**PA14_20960 – Putativ isomerase in Pseudomonas aeruginosa**

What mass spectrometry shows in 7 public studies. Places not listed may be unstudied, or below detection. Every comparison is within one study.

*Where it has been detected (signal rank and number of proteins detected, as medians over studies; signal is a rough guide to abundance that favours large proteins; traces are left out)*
* pellicle biofilm: no. 190 of 1800 (1 study)
* cultured cells: no. 920 of 2500 (6 studies, 580 to 1700)

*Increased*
* Pseudomonas aeruginosa PA14 liquid cultures; 6 h vs 1 h of growth: 3× (n=4)
* Pseudomonas aeruginosa PA14 liquid cultures; 10 h vs 1 h of growth: 1.9× (n=4)

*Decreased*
* Pseudomonas aeruginosa UCBPP-PA14 cells in MOPS minimal medium; nutrient-replete growth vs 48 h nitrogen starvation: 8.4× (n=4)
* Pseudomonas aeruginosa PA14 liquid cultures; 3 h vs 1 h of growth: 1.7× (n=4)